Excess manganese and polar metabolites in Bacillus subtilis lacking the MneP and MneS exporters (negative-mode HILIC)

MneP and MneS are the manganese efflux transporters of Bacillus subtilis, so cells lacking both accumulate manganese when it is in excess. The double mutant was grown in LB and given 0.15 mM MnCl2 for 60 minutes, then compared with untreated cells of the same strain. The study attributes manganese toxicity to mismetalation of magnesium-dependent chorismate-using enzymes.

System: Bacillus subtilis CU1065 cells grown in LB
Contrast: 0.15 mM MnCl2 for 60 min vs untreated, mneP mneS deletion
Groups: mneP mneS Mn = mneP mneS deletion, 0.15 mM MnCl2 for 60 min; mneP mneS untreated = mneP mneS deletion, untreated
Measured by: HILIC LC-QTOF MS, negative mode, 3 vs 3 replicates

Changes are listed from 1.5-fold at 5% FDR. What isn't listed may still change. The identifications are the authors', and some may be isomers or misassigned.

Of 68 compounds compared, 16 were higher and 19 lower in “mneP mneS Mn” than in “mneP mneS untreated”.

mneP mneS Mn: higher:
Compound	Factor	Consistent replicates
IMP	160x	3/3
Phenylpyruvic acid	17x	3/3
UDP-N-acetylglucosamine	10x	3/3
cis-Aconitic acid	4.8x	3/3
4-Hydroxyglutamic acid	4.6x	3/3
6-Phosphoglucono-1,5-lactone	4.1x	3/3
Deoxyguanosine	2.5x	3/3
Adenosine	2.4x	3/3
Methylmaleic acid	2.3x	3/3
Hexose phosphate	2.2x	3/3
Glutamylcysteine	2.1x	3/3
Propionyl adenylate	2.1x	3/3
UDP-hexose	2x	3/3
Sedoheptulose 7-phosphate	1.9x	3/3
4-Acetamidobutanal	1.7x	3/3
Malic acid	1.6x	3/3

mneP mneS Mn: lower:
Name	Factor	Consistent replicates
Asparagine	20x	3/3
N-Acetyl-2,4-diaminobutanoic acid	19x	3/3
Alanyl-alanine	18x	3/3
Phosphoenolpyruvic acid	8.6x	3/3
4-Methyl-2-oxovaleric acid	4.1x	3/3
3-Methyl-2-oxovaleric acid	4x	3/3
3-Methyl-2-oxobutyric acid	3.2x	3/3
Homocitric acid	3.2x	3/3
Methylcitric acid	3.2x	3/3
Lactic acid	2.7x	3/3
AICAR	2.6x	3/3
Alanine	2.6x	3/3
Arabinose	2.4x	3/3
2'-Deoxyadenosine	2.3x	3/3
Succinic acid	2.2x	3/3
Glycine	1.8x	3/3
Aspartate 4-semialdehyde	1.8x	3/3
ADP	1.7x	3/3
UDP	1.6x	3/3

IMP rises about 160-fold and phenylpyruvate about 17-fold. Phosphoenolpyruvate, a substrate of the chorismate pathway, drops about 9-fold, and the branched-chain 2-oxo acids that lead to leucine, isoleucine and valine also fall. Homocysteine drops to near the detection limit, so its very large fold should be read only as a loss of signal.